Title: Homo sapiens BBS9 (Protein PTHB1) [Q3SYG4]

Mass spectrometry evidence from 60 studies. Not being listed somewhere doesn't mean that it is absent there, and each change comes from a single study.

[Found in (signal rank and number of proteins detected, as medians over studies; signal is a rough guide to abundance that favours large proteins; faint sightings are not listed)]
- SCaBER cells	no. 140 of 5400 (1 study)
- 786-O cells	no. 220 of 2200 (1 study)
- SW48 cells	no. 730 of 3400 (1 study)
- lymphoma cell lines	no. 1700 of 9100 (1 study)
- A-498 cells	no. 1100 of 3300 (1 study)
- iPSC-derived astrocytes	no. 1600 of 6800 (3 studies, 1400 to 4000)
- CD34+ hematopoietic stem/progenitor cells	no. 1900 of 7000 (1 study)
- synovial fibroblasts	no. 1900 of 6000 (1 study)
- brain	no. 2000 of 5500 (2 studies, 900 to 3200)
- bone marrow mesenchymal stromal cells	no. 2300 of 5800 (1 study)
- cerebral organoids	no. 2400 of 6500 (2 studies, 550 to 4300)
- LNCaP cells	no. 2700 of 7600 (2 studies, 810 to 4700)
- sperm	no. 2500 of 4500 (4 studies, 1400 to 3500)
- iPSC-derived neurons	no. 3200 of 6800 (2 studies, 1900 to 4600)
- PC-3 cells	no. 3400 of 6800 (2 studies, 1600 to 5200)
- synovial membrane	no. 3500 of 7000 (1 study)
- articular chondrocytes	no. 3800 of 7200 (1 study)
- NCI-H660 cells	no. 4700 of 9500 (1 study)
- kidney tubular epithelial cells	no. 4700 of 9200 (1 study)
- adrenal gland	no. 4200 of 6300 (1 study)
- renal proximal tubular epithelial cells (Homo sapiens with BK polyomavirus)	no. 4200 of 6400 (1 study)
- renal proximal tubular epithelial cells	no. 4200 of 6400 (1 study)
- lentoid bodies	no. 5000 of 8700 (1 study)
- prefrontal cortex	no. 5200 of 8500 (1 study)
- SH-SY5Y cells	no. 5200 of 8500 (2 studies, 4100 to 6300)
- iPSC-derived neural cells	no. 5200 of 8300 (1 study)
- iPSC-derived dopaminergic neurons	no. 5400 of 8800 (1 study)
- glioma stem cells	no. 4800 of 7000 (1 study)
- induced neurons	no. 5400 of 8000 (2 studies, 4000 to 6800)
- iPSC-derived cardiomyocytes	no. 7100 of 11000 (1 study)

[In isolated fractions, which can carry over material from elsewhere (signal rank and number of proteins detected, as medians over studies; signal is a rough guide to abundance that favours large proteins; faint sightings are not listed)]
- A3.01 cells, extracellular vesicles	no. 100 of 770 (1 study)
- virions (Human betaherpesvirus 5 with Homo sapiens)	no. 210 of 2800 (1 study)

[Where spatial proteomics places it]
- cytosol	NCI-H2009 cells, HEK293 cells
- nucleus	SGBS preadipocytes

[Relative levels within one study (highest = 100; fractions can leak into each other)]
- T47D cells 100, MDA-MB-157 cells 95, HCC1143 cells 70, HCC1419 cells 70, down to BT-20 cells 48
- Jurkat cells 100, A3 cells 69, MOLT-4 cells 67, PF-382 cells 58, down to 697 cells 13

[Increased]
- cortical organoids (IDMA medium) vs undifferentiated iPSCs [10-week cortical organoids differentiated from human induced pluripotent stem cells vs human induced pluripotent stem cells (UCLiOO017-A-1 line)]: quantified only in IDMA organoid (n=3)
- embryoid bodies vs iPSCs [embryoid bodies differentiated from human hi12 iPSCs vs human hi12 induced pluripotent stem cells]: 3.2-fold (n=3)
- replicative senescent vs proliferative, both ATP-supplemented [NP-40-insoluble fraction of human IMR90 lung fibroblasts]: 2.5-fold (n=4)
- serum starvation (0.01% FBS, 1 day) vs complete medium [proliferative early-passage human IMR90 lung fibroblasts]: 1.8-fold (n=3)
- Ngn2-induced neurons (18 days) vs hiPSCs [human hiPSC-derived Ngn2-induced neurons vs human hiPSCs]: 5-fold (n=2)
- day 4 vs day 0 of neuronal differentiation [H9 human embryonic stem cells differentiating into induced neurons by NGN2 induction]: 1.9-fold (n=2)
- day 6 vs day 0 of neuronal differentiation [H9 human embryonic stem cells differentiating into induced neurons by NGN2 induction]: 2.7-fold (n=2)
- day 8 vs day 0 of neuronal differentiation [H9 human embryonic stem cells differentiating into induced neurons by NGN2 induction]: 3.3-fold (n=2)
- day 10 vs day 0 of neuronal differentiation [H9 human embryonic stem cells differentiating into induced neurons by NGN2 induction]: 3.5-fold (n=2)
- day 12 vs day 0 of neuronal differentiation [H9 human embryonic stem cells differentiating into induced neurons by NGN2 induction]: 3.3-fold (n=2)
- day 3 vs day 0 of neuronal induction, 2D culture [human ReNcell neural stem cells differentiated into neurons]: 2-fold (n=2)
- day 8 vs day 0 of neuronal induction, 2D culture [human ReNcell neural stem cells differentiated into neurons]: 3.2-fold (n=2)
- day 18 vs day 0 of neuronal induction, 2D culture [human ReNcell neural stem cells differentiated into neurons]: 3-fold (n=2)
- day 3 vs day 0 of neuronal induction, 3D culture [human ReNcell neural stem cells differentiated into neurons]: 1.5-fold (n=2); this study has 2 more such comparisons
- differentiated vs undifferentiated, wild type [human SH-SY5Y neuroblastoma cells]: quantified only in Diff WT (n=3)
- differentiation for 10 days vs undifferentiated, wild type [human SH-SY5Y neuroblastoma cells]: 1.8-fold (n=3)
- temozolomide for 10 days vs untreated [human U251 glioblastoma cells under continuous temozolomide treatment]: 2.9-fold (n=5)

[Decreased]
- doxycycline-induced EWSR1-FLI1 knockdown vs untreated [human CHLA-10 Ewing sarcoma cells with doxycycline-inducible EWSR1-FLI1 shRNA]: 2.1-fold (n=3)
- embryoid body differentiation vs undifferentiated stem cells [embryoid bodies differentiated from human HS980 embryonic stem cells vs human HS980 embryonic stem cells]: 1.4-fold (n=3)
- doxycycline-induced EWSR1-FLI1 knockdown vs untreated [human EW-22 Ewing sarcoma cells with doxycycline-inducible EWSR1-FLI1 shRNA]: 1.7-fold (n=3)
- invasive carcinoma vs FOXJ1-negative epithelium [laser-microdissected epithelial cells from human fallopian tube lesions and high-grade serous carcinoma]: 2-fold (n=6)
- DMAG-17 (3 days) vs untreated [proliferative early-passage human IMR90 lung fibroblasts]: quantified only in untreated (n=3)
- iPSC 201B7 vs parental dermal fibroblasts [human induced pluripotent stem cells 201B7 vs human dermal fibroblasts HDF1388 in culture]: 2.4-fold (n=3)
- HSV-1 (MOI 1, 5 days) vs mock infection [human iPSC-derived (KOLF2.1J) neurons differentiated for 21 days]: 1.5-fold (n=3)
- day 7 of differentiation vs day 0 iPSCs [human Ff-I01 iPSCs differentiated into hepatocyte-like cells in 2D culture]: 2.6-fold (n=3)
- day 11 of differentiation vs day 0 iPSCs [human Ff-I01 iPSCs differentiated into hepatocyte-like cells in 2D culture]: 2-fold (n=3)
- day 13 of differentiation vs day 0 iPSCs [human Ff-I01 iPSCs differentiated into hepatocyte-like cells in 2D culture]: 2.6-fold (n=3)
- doxycycline-induced EWSR1-FLI1 knockdown vs untreated [human MHH-ES-1 Ewing sarcoma cells with doxycycline-inducible EWSR1-FLI1 shRNA]: 1.7-fold (n=3)
- JNJ-64619178 plus indisulam (96 h) vs DMSO [human PSN1 pancreatic cancer cells]: 1.8-fold (n=8)
- doxycycline-induced EWSR1-FLI1 knockdown vs untreated [human SK-ES-1 Ewing sarcoma cells with doxycycline-inducible EWSR1-FLI1 shRNA]: 1.6-fold (n=3)
- doxycycline-induced EWSR1-FLI1 knockdown vs untreated [human TC-32 Ewing sarcoma cells with doxycycline-inducible EWSR1-FLI1 shRNA]: 1.6-fold (n=3)
- reconditioning with whole blood vs decellularized [tissue-engineered human veins]: 1.7-fold (n=15)

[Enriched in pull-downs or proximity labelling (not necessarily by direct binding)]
- FLAG-CSK pull-down vs empty vector [anti-FLAG pull-downs from human HCT116 cells]: 7.5-fold (n=6)
- N3pSof probe (100 µM) vs DMSO [probe-labelled protein enrichments from human HEK293T cells]: quantified only in N3pSof 100 µM (n=4)

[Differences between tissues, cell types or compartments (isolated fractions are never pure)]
- nucleus vs cytosol, resting cells [Homo sapiens CD4+ T cells]: 2.2-fold lower (n=3)
- membrane/organelle fraction vs cytosol, resting cells [Homo sapiens CD4+ T cells]: 1.9-fold lower (n=3)
- FOXJ1-positive vs FOXJ1-negative epithelium [laser-microdissected epithelial cells from human fallopian tube lesions and high-grade serous carcinoma]: 2.1-fold higher (n=25)